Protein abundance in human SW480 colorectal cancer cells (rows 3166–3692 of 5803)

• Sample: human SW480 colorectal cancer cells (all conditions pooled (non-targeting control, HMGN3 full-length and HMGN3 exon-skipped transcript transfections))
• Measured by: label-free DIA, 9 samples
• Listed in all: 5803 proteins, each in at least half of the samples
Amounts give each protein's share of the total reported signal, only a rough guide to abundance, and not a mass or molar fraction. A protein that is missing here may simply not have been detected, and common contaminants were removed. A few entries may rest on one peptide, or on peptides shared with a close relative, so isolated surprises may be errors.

rank	gene	amount (ppm)	detected_in
3166	GTPBP6	38	9/9
3167	MVD	38	9/9
3168	PRKCD	38	9/9
3169	UCK2	38	9/9
3170	EEA1	38	9/9
3171	AUP1	38	9/9
3172	GCC1	38	9/9
3173	CDCA8	38	9/9
3174	WDR89	38	9/9
3175	PHRF1	38	9/9
3176	TXNRD1	37	9/9
3177	ADPRS	37	9/9
3178	ORC2	37	9/9
3179	UBE4B	37	9/9
3180	LMAN2L	37	9/9
3181	AGTRAP	37	9/9
3182	BRD3	37	9/9
3183	NBN	37	9/9
3184	TIMM21	37	9/9
3185	SHROOM3	37	9/9
3186	INTS6	37	9/9
3187	PHYH	37	9/9
3188	MCMBP	37	9/9
3189	TMEM201	37	9/9
3190	RAB20	37	9/9
3191	URB2	37	9/9
3192	CLN6	37	9/9
3193	OCRL	37	9/9
3194	DCTN4	37	9/9
3195	RPL22L1	37	9/9
3196	VAMP2	37	9/9
3197	MRPL51	37	7/9
3198	DHX33	37	9/9
3199	PAM	37	9/9
3200	GALM	37	9/9
3201	FHL3	37	9/9
3202	CDKAL1	37	9/9
3203	GON7	37	9/9
3204	CSNK2A2	37	9/9
3205	COX14	37	9/9
3206	TNFRSF10B	37	9/9
3207	GLE1	37	9/9
3208	GLUL	37	9/9
3209	ADSL	37	9/9
3210	MEAK7	37	9/9
3211	SCPEP1	37	9/9
3212	UBE4A	37	9/9
3213	PARL	37	9/9
3214	ZNF280C	37	9/9
3215	STX5	37	9/9
3216	CD109	37	9/9
3217	NT5DC2	36	9/9
3218	AIFM2	36	9/9
3219	CHAF1A	36	9/9
3220	MIDEAS	36	9/9
3221	EPHX2	36	9/9
3222	ABHD16A	36	9/9
3223	PTCD1	36	9/9
3224	CRK	36	9/9
3225	SLC1A4	36	9/9
3226	GOSR2	36	9/9
3227	PRMT3	36	9/9
3228	TIMMDC1	36	9/9
3229	MAN2B1	36	9/9
3230	HIRIP3	36	9/9
3231	ORC3	36	9/9
3232	FASTKD5	36	9/9
3233	CST1	36	9/9
3234	GTF2E2	36	9/9
3235	MED22	36	9/9
3236	XRN1	36	9/9
3237	TSEN15	36	9/9
3238	CWC27	36	9/9
3239	TM9SF1	36	9/9
3240	C2CD5	36	9/9
3241	SLC30A9	36	9/9
3242	RSBN1L	36	9/9
3243	SLC39A11	36	9/9
3244	SUPT7L	36	9/9
3245	MTPAP	36	9/9
3246	METTL17	36	9/9
3247	LAMTOR3	36	9/9
3248	CD2AP	36	9/9
3249	CNOT10	36	8/9
3250	CYFIP1	36	9/9
3251	TBC1D5	36	9/9
3252	MDN1	36	9/9
3253	EPN1	36	9/9
3254	GFM2	36	9/9
3255	S100A3	36	9/9
3256	PDCD4	36	9/9
3257	USP13	36	8/9
3258	IREB2	36	7/9
3259	AP3D1	36	9/9
3260	RRP36	36	9/9
3261	ABCC1	36	9/9
3262	ARL6IP4	36	9/9
3263	LUZP1	36	9/9
3264	RPL7L1	36	9/9
3265	ATL1	36	9/9
3266	NRBP1	36	9/9
3267	LPCAT1	36	9/9
3268	ATOX1	36	9/9
3269	EI24	35	9/9
3270	SEPTIN6	35	9/9
3271	VPS13A	35	9/9
3272	RSL24D1	35	9/9
3273	NUDT19	35	9/9
3274	GID8	35	9/9
3275	C8orf82	35	9/9
3276	IRF2BPL	35	9/9
3277	AFF4	35	9/9
3278	DOCK7	35	9/9
3279	UFSP2	35	9/9
3280	CYRIB	35	9/9
3281	TMEM51	35	9/9
3282	PPP2R2A	35	9/9
3283	EIF2B1	35	9/9
3284	TFIP11	35	9/9
3285	PTRH1	35	9/9
3286	NUBP1	35	9/9
3287	TIMM10B	35	9/9
3288	CCND1	35	9/9
3289	PEX11B	35	9/9
3290	BRK1	35	9/9
3291	TSPYL1	35	9/9
3292	GMEB1	35	9/9
3293	PHF14	35	9/9
3294	CTSL	35	9/9
3295	MSH3	35	9/9
3296	MIA3	35	9/9
3297	PARN	35	9/9
3298	KAT7	35	9/9
3299	SUMF1	35	9/9
3300	NOP10	35	9/9
3301	SNAP23	35	9/9
3302	ERCC3	35	9/9
3303	RHBDF2	35	9/9
3304	SRCAP	35	9/9
3305	ACSF2	35	9/9
3306	NSA2	34	9/9
3307	NEK9	34	9/9
3308	PEX1	34	9/9
3309	SIPA1	34	9/9
3310	ACY1	34	9/9
3311	THNSL1	34	9/9
3312	PCYT2	34	9/9
3313	ZNRD2	34	9/9
3314	ANAPC1	34	9/9
3315	CARHSP1	34	9/9
3316	STAG1	34	9/9
3317	SMC5	34	9/9
3318	FNBP4	34	9/9
3319	PPP6R3	34	9/9
3320	NAT14	34	6/9
3321	TUBA1C	34	9/9
3322	ICMT	34	9/9
3323	SSR4	34	9/9
3324	GCFC2	34	8/9
3325	AKAP12	34	9/9
3326	SETX	34	9/9
3327	LRRC1	34	9/9
3328	EHMT2	34	9/9
3329	SMAP	34	9/9
3330	NUDCD3	34	9/9
3331	ZMYM3	34	9/9
3332	PRAG1	34	9/9
3333	ADI1	34	9/9
3334	AGFG1	34	9/9
3335	CDK7	34	9/9
3336	DNAJC10	34	9/9
3337	SNX17	34	9/9
3338	EXOC4	34	9/9
3339	CENPF	34	9/9
3340	TIMM23	34	9/9
3341	ZNF148	34	9/9
3342	GALNT2	34	9/9
3343	CDC20	34	9/9
3344	LSM12	34	9/9
3345	SETD1A	34	9/9
3346	DNAJC13	34	9/9
3347	BID	34	9/9
3348	RAB3B	34	9/9
3349	ZNF579	34	9/9
3350	MORC3	34	9/9
3351	TAF6	34	9/9
3352	CCDC93	34	9/9
3353	NBAS	33	9/9
3354	EIF2B4	33	9/9
3355	RACGAP1	33	9/9
3356	SETD3	33	9/9
3357	HSPA13	33	9/9
3358	POMP	33	9/9
3359	CNOT2	33	9/9
3360	TUBGCP5	33	9/9
3361	ENO3	33	6/9
3362	RUNX1	33	9/9
3363	KIN	33	9/9
3364	HGS	33	9/9
3365	VEZF1	33	7/9
3366	ORC5	33	9/9
3367	SDE2	33	9/9
3368	TNS4	33	9/9
3369	ERVMER34-1	33	9/9
3370	SMDT1	33	9/9
3371	AP1S1	33	9/9
3372	MLYCD	33	9/9
3373	DDR1	33	9/9
3374	SLC49A4	33	9/9
3375	INO80E	33	9/9
3376	PAK4	33	9/9
3377	TAF2	33	8/9
3378	CDC27	33	9/9
3379	TAF10	33	9/9
3380	IGFBP6	33	9/9
3381	ZNF768	33	9/9
3382	VPS11	33	9/9
3383	ACTR1B	33	9/9
3384	HSPA2	33	9/9
3385	NCAPG2	33	9/9
3386	EMC10	33	9/9
3387	MED15	33	9/9
3388	DHFR	33	9/9
3389	FAS	33	9/9
3390	TYMS	33	5/9
3391	TMA16	33	9/9
3392	PPWD1	33	9/9
3393	WDR70	33	9/9
3394	UBE2O	33	9/9
3395	NUP37	33	9/9
3396	CNOT9	33	9/9
3397	OBSL1	33	9/9
3398	RPS6KA4	33	9/9
3399	MED16	33	9/9
3400	DNAJB2	33	9/9
3401	FADS1	33	9/9
3402	TCEAL4	33	9/9
3403	BNIP1	33	9/9
3404	ARRB1	33	9/9
3405	BPTF	32	9/9
3406	ANO10	32	9/9
3407	PIH1D1	32	9/9
3408	PIN4	32	9/9
3409	PRCC	32	9/9
3410	CHST14	32	9/9
3411	ETFDH	32	9/9
3412	AARSD1	32	9/9
3413	LYRM7	32	9/9
3414	EHMT1	32	9/9
3415	STAMBP	32	8/9
3416	KIF23	32	9/9
3417	BRI3	32	7/9
3418	SURF6	32	9/9
3419	STRN3	32	9/9
3420	SYNE2	32	9/9
3421	DST	32	9/9
3422	PRKRIP1	32	9/9
3423	DNPH1	32	9/9
3424	CD276	32	9/9
3425	MFGE8	32	8/9
3426	ZMAT2	32	9/9
3427	ELOVL1	32	9/9
3428	TRIM33	32	9/9
3429	TIPRL	32	9/9
3430	MED24	32	9/9
3431	RBM12B	32	9/9
3432	PWP1	32	9/9
3433	CDYL	32	9/9
3434	FAF1	32	9/9
3435	BCKDK	32	9/9
3436	LAMB1	32	9/9
3437	ITPR2	32	9/9
3438	SUGP1	32	9/9
3439	DDAH1	32	9/9
3440	EMC7	32	9/9
3441	CD81	32	9/9
3442	TMEM35B	32	9/9
3443	ENDOG	32	9/9
3444	SETD2	32	9/9
3445	IRGQ	32	9/9
3446	AOC1	32	9/9
3447	ARRDC1	32	9/9
3448	SLC43A1	32	9/9
3449	SVIP	32	9/9
3450	EP400	32	9/9
3451	TMEM9	32	8/9
3452	PI4KA	32	9/9
3453	MYORG	32	9/9
3454	NIPSNAP1	32	9/9
3455	SCAMP4	32	9/9
3456	ARMC1	32	9/9
3457	MRPL35	32	7/9
3458	SLC29A1	31	9/9
3459	FAM32A	31	9/9
3460	EPS8L1	31	9/9
3461	PIP4K2C	31	9/9
3462	LAMB2	31	9/9
3463	NVL	31	9/9
3464	CLASP1	31	9/9
3465	SLC27A2	31	9/9
3466	COG3	31	9/9
3467	CDC16	31	9/9
3468	CDCA5	31	9/9
3469	ATM	31	9/9
3470	RRM1	31	9/9
3471	COPS7B	31	9/9
3472	ASAH1	31	8/9
3473	SSH3	31	9/9
3474	SPAG7	31	9/9
3475	NKD1	31	9/9
3476	POLR2G	31	9/9
3477	TRMT2A	31	9/9
3478	CCDC9	31	9/9
3479	RAB6B	31	9/9
3480	P3H3	31	9/9
3481	RAB32	31	9/9
3482	PLK1	31	9/9
3483	MTOR	31	9/9
3484	GATC	31	9/9
3485	PHF10	31	7/9
3486	NOB1	31	9/9
3487	ANXA9	31	9/9
3488	UBQLN4	31	9/9
3489	AXL	31	9/9
3490	ARHGEF12	31	9/9
3491	UNG	31	9/9
3492	PRPF39	31	9/9
3493	HMG20A	31	9/9
3494	VPS52	31	9/9
3495	DICER1	31	9/9
3496	SCFD2	31	8/9
3497	UTRN	31	9/9
3498	MED29	31	9/9
3499	PLPP2	31	9/9
3500	ARFGAP2	31	9/9
3501	IFT27	31	8/9
3502	CCDC168	31	9/9
3503	NMNAT3	30	9/9
3504	CLIP1	30	9/9
3505	AMDHD2	30	8/9
3506	YIF1B	30	7/9
3507	USP48	30	9/9
3508	EMC3	30	9/9
3509	PNPLA8	30	9/9
3510	ZBTB16	30	9/9
3511	CDKN1A	30	9/9
3512	OSTC	30	8/9
3513	CDC26	30	9/9
3514	TSPAN6	30	9/9
3515	MFF	30	9/9
3516	WDR75	30	9/9
3517	DCAF1	30	9/9
3518	DHODH	30	9/9
3519	ARL8A	30	9/9
3520	EDAR	30	9/9
3521	SLC25A29	30	9/9
3522	EIF4E2	30	9/9
3523	AMPD2	30	9/9
3524	CTSC	30	9/9
3525	TMEM106B	30	9/9
3526	EIF2B2	30	9/9
3527	PTPN12	30	9/9
3528	FYTTD1	30	9/9
3529	ABR	30	9/9
3530	RTCA	30	9/9
3531	GM2A	30	9/9
3532	FCF1	30	9/9
3533	PIGBOS1	30	9/9
3534	SHKBP1	30	9/9
3535	DDX20	30	9/9
3536	KEAP1	30	9/9
3537	ABT1	30	9/9
3538	MMS19	30	9/9
3539	RRP7A	30	9/9
3540	RAB2B	30	9/9
3541	PSEN1	30	9/9
3542	GALE	30	9/9
3543	WAC	30	9/9
3544	ITPR1	30	8/9
3545	NUMB	30	9/9
3546	ANKMY2	30	9/9
3547	GFER	30	9/9
3548	CANT1	30	9/9
3549	CRKL	30	9/9
3550	GNPNAT1	30	7/9
3551	LPP	30	9/9
3552	ADK	30	9/9
3553	NDFIP2	30	9/9
3554	RUFY1	30	9/9
3555	CCDC50	30	6/9
3556	TSNAX	30	9/9
3557	AMFR	30	9/9
3558	GINS2	30	7/9
3559	KIF1A	30	9/9
3560	MED23	29	9/9
3561	ZNF706	29	8/9
3562	CD74	29	9/9
3563	OS9	29	9/9
3564	DHRS1	29	9/9
3565	ANKLE2	29	9/9
3566	NUDCD1	29	9/9
3567	MRM2	29	9/9
3568	TRIM65	29	9/9
3569	NOTCH1	29	9/9
3570	NADK2	29	9/9
3571	RARS2	29	9/9
3572	C1orf122	29	9/9
3573	PLEKHA5	29	9/9
3574	TMOD2	29	9/9
3575	SRC	29	9/9
3576	NAGLU	29	9/9
3577	CHD8	29	9/9
3578	NR2C2	29	9/9
3579	NSMCE4A	29	9/9
3580	LAMA5	29	9/9
3581	TBC1D20	29	9/9
3582	UQCC2	29	9/9
3583	NOA1	29	9/9
3584	TMEM126B	29	9/9
3585	SNTB1	29	9/9
3586	RSBN1	29	9/9
3587	GSK3B	29	9/9
3588	YTHDF2	29	9/9
3589	FARP1	29	9/9
3590	PRC1	29	9/9
3591	SGPP1	29	9/9
3592	PAAF1	29	9/9
3593	TAF9	29	9/9
3594	GOLGA1	29	9/9
3595	SEZ6L2	29	9/9
3596	ZCRB1	29	9/9
3597	FGFR1OP2	29	9/9
3598	SUZ12	29	9/9
3599	ATP6V0A2	29	9/9
3600	PRKACA	29	9/9
3601	RER1	29	9/9
3602	YBEY	29	9/9
3603	MYH14	29	9/9
3604	MAPK14	29	8/9
3605	COQ8B	29	9/9
3606	TP53RK	29	9/9
3607	YTHDC2	29	9/9
3608	NOTCH2	29	9/9
3609	PRKAA1	29	8/9
3610	ZNRF2	29	9/9
3611	SLC39A7	29	9/9
3612	UQCC1	29	9/9
3613	RBMXL1	29	9/9
3614	CYP20A1	29	9/9
3615	ZNF609	29	9/9
3616	GAK	29	7/9
3617	TMEM192	29	9/9
3618	LRCH4	29	9/9
3619	LRRC8A	29	9/9
3620	LACTB2	29	9/9
3621	MED30	28	9/9
3622	BCS1L	28	9/9
3623	RNF170	28	9/9
3624	SLC25A32	28	9/9
3625	DRG2	28	9/9
3626	EPB41	28	9/9
3627	BLM	28	9/9
3628	HEATR3	28	9/9
3629	IPO9	28	9/9
3630	SUMO3	28	9/9
3631	MLLT1	28	9/9
3632	SLC30A1	28	8/9
3633	THAP11	28	9/9
3634	PHF2	28	9/9
3635	DBI	28	9/9
3636	ING5	28	9/9
3637	ARIH1	28	9/9
3638	BUD31	28	9/9
3639	MICALL2	28	9/9
3640	GOLT1B	28	9/9
3641	JAGN1	28	9/9
3642	RPF1	28	9/9
3643	SLC25A19	28	9/9
3644	RPUSD2	28	9/9
3645	ADAM15	28	8/9
3646	MRPL14	28	9/9
3647	GTF2E1	28	9/9
3648	SMIM12	28	9/9
3649	BCL2L15	28	9/9
3650	PTP4A1	28	7/9
3651	TMEM41A	28	9/9
3652	AGPAT1	28	8/9
3653	PPIG	28	9/9
3654	TMEM87A	28	9/9
3655	SMARCA2	28	9/9
3656	B3GALT6	28	9/9
3657	FILIP1	28	7/9
3658	STK39	28	6/9
3659	PIN1	28	9/9
3660	PASD1	28	9/9
3661	AURKB	28	9/9
3662	BOLA3	28	9/9
3663	PPP2R1B	28	9/9
3664	SDHAF2	28	9/9
3665	TIMM17A	28	7/9
3666	TRMT1L	28	9/9
3667	MCRS1	28	9/9
3668	DMAC2	28	9/9
3669	RIOX2	28	9/9
3670	SLC39A10	28	9/9
3671	RPUSD4	28	9/9
3672	CCNT1	28	9/9
3673	CPEB4	28	6/9
3674	KIF20A	28	9/9
3675	COQ6	28	9/9
3676	TM7SF3	27	9/9
3677	VPS28	27	9/9
3678	ZDHHC9	27	9/9
3679	KAT8	27	9/9
3680	PEX16	27	9/9
3681	PABIR2	27	9/9
3682	STEEP1	27	7/9
3683	MAP2K2	27	9/9
3684	FAM133B	27	9/9
3685	COL6A1	27	9/9
3686	GDE1	27	9/9
3687	SBF1	27	9/9
3688	YY1	27	9/9
3689	ENGASE	27	9/9
3690	MAPK13	27	8/9
3691	NFKB2	27	9/9
3692	CHMP4C	27	9/9